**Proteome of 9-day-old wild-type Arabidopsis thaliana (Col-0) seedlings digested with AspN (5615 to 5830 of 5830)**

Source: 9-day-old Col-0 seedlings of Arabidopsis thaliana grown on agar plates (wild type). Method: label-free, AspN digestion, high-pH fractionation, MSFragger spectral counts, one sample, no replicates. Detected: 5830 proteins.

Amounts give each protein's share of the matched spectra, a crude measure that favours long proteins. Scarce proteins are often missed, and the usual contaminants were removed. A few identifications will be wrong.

| symbol | name | amount (ppm) |
| --- | --- | --- |
| LCYB | lycopene beta-cylcase | 15 |
| ITN1 | Ankyrin repeat-containing protein ITN1 | 15 |
| RDL3 | Probable cysteine protease RDL3 | 15 |
| VPS28-2 | Vacuolar protein sorting-associated protein 28 homolog 2 | 15 |
| PUB33 | U-box domain-containing protein 33 | 15 |
| BPM4 | BTB/POZ and MATH domain-containing protein 4 | 15 |
| AtTRM4a |  | 15 |
| LRK10L-1.2 | LEAF RUST 10 DISEASE-RESISTANCE LOCUS RECEPTOR-LIKE PROTEIN KINASE-like 1.2 | 15 |
| RPS3A | Small ribosomal subunit protein uS3z | 15 |
| At3g13062 | Polyketide cyclase/dehydrase and lipid transport superfamily protein | 15 |
| NPF6.4 | Protein NRT1/ PTR FAMILY 6.4 | 15 |
| PCMP-E95 | Pentatricopeptide repeat-containing protein At3g22150, chloroplastic | 15 |
| ARP6 | Actin-related protein 6 | 15 |
| At3g47630 | Phosphatidate cytidylyltransferase, mitochondrial | 15 |
| GLO5 | Glycolate oxidase 3 | 15 |
| SGT1A | Protein SGT1 homolog A | 15 |
| At5g08200 | At5g08200 | 15 |
| At5g13590 | Uncharacterized protein | 15 |
| At5g19250 | Uncharacterized GPI-anchored protein At5g19250 | 15 |
| CHR23 | Probable ATP-dependent DNA helicase CHR23 | 15 |
| TOC90 | Translocase of chloroplast 90, chloroplastic | 15 |
| At5g22840 | non-specific serine/threonine protein kinase | 15 |
| TRM3 | LONGIFOLIA 4, TON1 Recruiting Motif 3 | 15 |
| PBL8 | Probable serine/threonine-protein kinase PBL8 | 15 |
| At1g04590 | PPR containing-like protein | 15 |
| SRG1 | Protein SRG1 | 15 |
| CPK10 | Calcium-dependent protein kinase 10 | 15 |
| At1g19110 | Inter-alpha-trypsin inhibitor heavy chain-like protein | 15 |
| CCR4-4 | Carbon catabolite repressor protein 4 homolog 4 | 15 |
| At1g59600 | ZCW7 | 15 |
| MLO12 | MLO-like protein 12 | 15 |
| TEB | Protein TEEBE | 15 |
| KPHMT1 | 3-methyl-2-oxobutanoate hydroxymethyltransferase 1, mitochondrial | 15 |
| SWI3A | SWI/SNF complex subunit SWI3A | 15 |
| UBP1C | Oligouridylate-binding protein 1C | 15 |
| NIFU5 | NifU-like protein 5, mitochondrial | 15 |
| At2g47410 | Bromo domain-containing protein | 15 |
| PUB32 | U-box domain-containing protein 32 | 15 |
| SKIP4 | F-box/kelch-repeat protein SKIP4 | 15 |
| At4g25170 | Transmembrane protein | 15 |
| HSP21.7 | 21.7 kDa class VI heat shock protein | 15 |
| At5g24640 | Gb|AAC02775.1 | 15 |
| sks9 | SKU5 similar 9 | 15 |
| NUP93A | Nuclear pore complex protein NUP93A | 15 |
| At5g49780 | non-specific serine/threonine protein kinase | 15 |
| HAC12 | Histone acetyltransferase HAC12 | 15 |
| SGR2 | Phospholipase SGR2 | 15 |
| NLP6 | Protein NLP6 | 15 |
| At2g01870 | At2g01870 | 15 |
| FUC1 | Alpha-L-fucosidase 1 | 15 |
| At3g23370 | RRM domain-containing protein | 15 |
| PERK1 | Proline-rich receptor-like protein kinase PERK1 | 15 |
| ABD1 | ABA-hypersensitive DCAF 1 | 15 |
| UBP1B | Oligouridylate-binding protein 1B | 15 |
| CBL9 | Calcineurin B-like protein 9 | 15 |
| At1g17450 | B-block binding subunit of TFIIIC | 15 |
| At1g27300 | F17L21.9 | 15 |
| SUVR4 | Histone-lysine N-methyltransferase SUVR4 | 15 |
| PER29 | Peroxidase 29 | 15 |
| ROPGAP7 | Rho GTPase-activating protein 7 | 15 |
| NGA3 | B3 domain-containing transcription factor NGA3 | 15 |
| PDIL1-5 | Protein disulfide isomerase-like 1-5 | 15 |
| NADP-ME1 | NADP-dependent malic enzyme 1 | 15 |
| At2g44200 | At2g44200/F6E13.34 | 15 |
| SCAB2 | Stomatal closure-related actin-binding protein 2 | 15 |
| At2g38580 | Mitochondrial ATP synthase D chain-related protein | 15 |
| AUG3 | AUGMIN subunit 3 | 15 |
| RPS14A | Small ribosomal subunit protein uS11z | 15 |
| At3g07790 | (thale cress) hypothetical protein | 15 |
| ATPK1 | Serine/threonine-protein kinase AtPK1/AtPK6 | 15 |
| At3g22290 | Endoplasmic reticulum vesicle transporter protein | 15 |
| At2g40435 | (thale cress) hypothetical protein | 15 |
| AAE16 | Probable acyl-activating enzyme 16, chloroplastic | 15 |
| BAG3 | BAG family molecular chaperone regulator 3 | 15 |
| SYN3 | Sister chromatid cohesion 1 protein 3 | 15 |
| At3g62560 | small monomeric GTPase | 15 |
| At4g25835 | AAA-ATPase At4g25835 | 15 |
| At5g25590 | Uncharacterized protein | 15 |
| TH2 | Bifunctional TH2 protein, mitochondrial | 15 |
| At5g51880 | Fe2OG dioxygenase domain-containing protein | 15 |
| RPOT3 | DNA-directed RNA polymerase 3, chloroplastic | 15 |
| At3g07670 | Rubisco methyltransferase family protein | 15 |
| OFUT36 | O-fucosyltransferase 36 | 15 |
| At5g01710 | Methyltransferase | 15 |
| XBCP3 | xylem bark cysteine peptidase 3 | 15 |
| TPS9 | Probable alpha,alpha-trehalose-phosphate synthase [UDP-forming] 9 | 15 |
| At1g27595 | Symplekin | 15 |
| At1g51820 | Probable LRR receptor-like serine/threonine-protein kinase At1g51820 | 15 |
| WRKY6 | WRKY transcription factor 6 | 15 |
| At1g69760 | Uncharacterized protein | 15 |
| At1g75290 | NAD(P)-binding Rossmann-fold superfamily protein | 15 |
| ATJ10 | Chaperone protein dnaJ 10 | 15 |
| At2g17320 | AT2G17320 protein | 15 |
| FRO2 | Ferric reduction oxidase 2 | 15 |
| ELF5A-3 | Eukaryotic translation initiation factor 5A-3 | 15 |
| At4g37190 | Protein misato homolog 1 | 15 |
| UBC7 | Ubiquitin-conjugating enzyme E2 7 | 15 |
| At1g27750 | Ubiquitin system component Cue protein | 15 |
| XXT2 | Xyloglucan 6-xylosyltransferase 2 | 15 |
| DYW7 | Pentatricopeptide repeat-containing protein At1g19720 | 15 |
| ATI2 | ATG8-interacting protein 2 | 15 |
| At1g02360 | Glycoside hydrolase family 19 catalytic domain-containing protein | 15 |
| HSP70-18 | Heat shock 70 kDa protein 18 | 15 |
| At5g64250 | Uncharacterized protein | 15 |
| MAK10 | MAK10 homologue | 15 |
| SWC6 | SWR1 complex subunit 6 | 15 |
| YAK1 | Dual specificity protein kinase YAK1 homolog | 15 |
| RPT2B | 26S proteasome regulatory subunit 4 homolog B | 15 |
| CSN8 | COP9 signalosome complex subunit 8 | 15 |
| MSRB5 | Peptide methionine sulfoxide reductase B5 | 15 |
| KLCR2 | Protein KINESIN LIGHT CHAIN-RELATED 2 | 15 |
| LNK4 | Protein LNK4 | 15 |
| P85 | Senescence/dehydration-associated protein At4g35985, chloroplastic | 15 |
| SRK2D | Serine/threonine-protein kinase SRK2D | 15 |
| GNAT9 | GCN5-related N-acetyltransferase 9 | 15 |
| DWA2 | WD repeat-containing protein DWA2 | 15 |
| HIPL1 | HIPL1 protein | 15 |
| rsgA | Small ribosomal subunit biogenesis GTPase RsgA 1, mitochondrial | 15 |
| TBL2 | Protein trichome birefringence-like 2 | 15 |
| SBT2.1 | Subtilisin-like protease SBT2.1 | 15 |
| ABCG11 | ABC transporter G family member 11 | 15 |
| ZHD4 | Zinc-finger homeodomain protein 4 | 15 |
| At1g07080 | At1g07080/F10K1_15 | 15 |
| RBCS-1A | Ribulose bisphosphate carboxylase small subunit 1A, chloroplastic | 15 |
| At1g34300 | G-type lectin S-receptor-like serine/threonine-protein kinase At1g34300 | 15 |
| At4g10470 | At4g10470 | 15 |
| SQS1 | Squalene synthase 1 | 15 |
| At1g31940 | Cystic fibrosis transmembrane conductance regulator | 15 |
| At4g01090 | AT4G01090 protein | 15 |
| At3g18430 | Calcineurin b subunit (Protein phosphatase 2b regulatory subunit)-like protein | 15 |
| DLDG1 | Protein DAY-LENGTH-DEPENDENT DELAYED-GREENING 1, chloroplastic | 15 |
| POL | Protein phosphatase 2C 32 | 15 |
| At2g39910 | Uncharacterized protein At2g39910 | 15 |
| MEE23 | Monolignol oxidoreductase AtBBE-like 15 | 15 |
| CPSF73-I | Cleavage and polyadenylation specificity factor subunit 3-I | 15 |
| At1g79990 | Coatomer subunit beta'-1 | 15 |
| HISN6B | HISTIDINE BIOSYNTHESIS 6B | 15 |
| UGE4 | UDP-glucose 4-epimerase 4 | 15 |
| RABC1 | Ras-related protein RABC1 | 15 |
| SD25 | G-type lectin S-receptor-like serine/threonine-protein kinase SD2-5 | 15 |
| At1g26160 | 5'-deoxynucleotidase | 15 |
| TAC1 | Transcriptional regulator TAC1 | 15 |
| At1g19240 | T29M8.11 | 15 |
| ARF2 | Auxin response factor 2 | 15 |
| At1g09520 | (thale cress) hypothetical protein | 15 |
| At1g03740 | Protein kinase superfamily protein | 15 |
| TGA6 | Transcription factor TGA6 | 15 |
| SCPL46 | Serine carboxypeptidase-like 46 | 15 |
| At3g16200 | DNA-directed RNA polymerase subunit beta | 15 |
| RH46 | DEAD-box ATP-dependent RNA helicase 46 | 15 |
| At4g31140 | Glucan endo-1,3-beta-glucosidase 5 | 15 |
| At3g48440 | Zinc finger CCCH domain-containing protein 43 | 15 |
| At5g24450 | Transcription factor IIIC, subunit 5 | 15 |
| SURF1 | Surfeit locus protein 1 | 15 |
| At1g24290 | AAA-type ATPase family protein | 15 |
| CPK12 | Calcium-dependent protein kinase 12 | 15 |
| RH52 | DEAD-box ATP-dependent RNA helicase 52 | 15 |
| At4g27270 | Probable NAD(P)H dehydrogenase (quinone) FQR1-like 1 | 15 |
| UKL2 | Uridine/cytidine kinase UKL1, chloroplastic | 15 |
| ADF6 | Actin-depolymerizing factor 6 | 15 |
| UGD1 | UDP-glucose 6-dehydrogenase 1 | 15 |
| At3g19740 | P-loop containing nucleoside triphosphate hydrolases superfamily protein | 15 |
| RPP0C | Large ribosomal subunit protein uL10x | 15 |
| RAN2 | GTP-binding nuclear protein Ran-2 | 15 |
| At3g60340 | Palmitoyl-protein thioesterase 1 | 15 |
| At3g61200 | Thioesterase domain-containing protein | 15 |
| At1g06730 | At1g06730/F4H5_22 | 15 |
| At1g54770 | Fcf2 pre-rRNA processing protein | 15 |
| NMD3 | Nonsense-Mediated mRNA Decay 3 | 15 |
| CYC1-2 | Cytochrome c1 2, heme protein, mitochondrial | 15 |
| JMJ19 | Probable inactive lysine-specific demethylase JMJ19 | 15 |
| PP2A3 | Serine/threonine-protein phosphatase PP2A-3 catalytic subunit | 15 |
| URT1 | UTP:RNA uridylyltransferase 1 | 15 |
| At2g45750 | Probable methyltransferase PMT16 | 15 |
| NRPB5A | DNA-directed RNA polymerases II and IV subunit 5A | 15 |
| PBE2 | Proteasome subunit beta type-5-B | 15 |
| At3g53490 | Uncharacterized protein At3g53490 | 15 |
| CPK4 | Calcium-dependent protein kinase 4 | 15 |
| BGLU10 | Beta-glucosidase 10 | 15 |
| THO7A | THO complex subunit 7A | 15 |
| XRN2 | 5'-3' exoribonuclease 2 | 15 |
| SPS4 | Sucrose-phosphate synthase 4 | 15 |
| TBL25 | Protein trichome birefringence-like 25 | 15 |
| SEC5B | Exocyst complex component SEC5B | 15 |
| FTCD-L | Formiminotransferase cyclodeaminase-like protein | 15 |
| ARID5 | AT-rich interactive domain-containing protein 5 | 15 |
| ACX2 | Acyl-coenzyme A oxidase 2, peroxisomal | 15 |
| POQR | prolyl-oligopeptidase associated with quantitative resistance | 15 |
| GRF5 | 14-3-3-like protein GF14 upsilon | 15 |
| CYP71B26 | Cytochrome P450 71B26 | 15 |
| UGD3 | UDP-glucose 6-dehydrogenase 3 | 15 |
| ABCC3 | ABC transporter C family member 3 | 15 |
| ARR4 | Two-component response regulator ARR4 | 15 |
| PUX2 | Plant UBX domain-containing protein 2 | 15 |
| IP5P3 | Type IV inositol polyphosphate 5-phosphatase 3 | 15 |
| PME44 | Probable pectinesterase/pectinesterase inhibitor 44 | 15 |
| RSZ21 | Serine/arginine-rich splicing factor RSZ21 | 15 |
| AGLU1 | alpha-glucosidase | 15 |
| At5g65860 | Protein arginine N-methyltransferase 2 | 15 |
| DMR6 | Protein DOWNY MILDEW RESISTANCE 6 | 15 |
| At5g14440 | Surfeit locus protein 2 (SURF2) | 15 |
| At2g20690 | Riboflavin synthase | 15 |
| LPD2 | Dihydrolipoyl dehydrogenase 2, chloroplastic | 15 |
| VPS18 | Vacuolar sorting protein 18 | 15 |
| CAF1-6 | Probable CCR4-associated factor 1 homolog 6 | 15 |
| At3g21600 | Senescence/dehydration-associated protein-like protein | 15 |
| TRPA1 | Tryptophan synthase alpha chain | 15 |
| SES1 | Sensitive to Salt1 | 15 |
| SBT3.5 | Subtilisin-like protease SBT3.5 | 15 |
| TRX4 | Thioredoxin H4 | 15 |
| PURU1 | Formyltetrahydrofolate deformylase 1, mitochondrial | 15 |
| BG2 | Glucan endo-1,3-beta-glucosidase, acidic isoform | 15 |
| At1g02700 | (thale cress) hypothetical protein | 15 |
| CSTF50 | Cleavage stimulation factor subunit 50 | 15 |
| NSP2 | Thiohydroximate-O-sulfate sulfur/sulfate-lyase (nitrile-forming) NSP2 | 15 |
| COL14 | Zinc finger protein CONSTANS-LIKE 14 | 15 |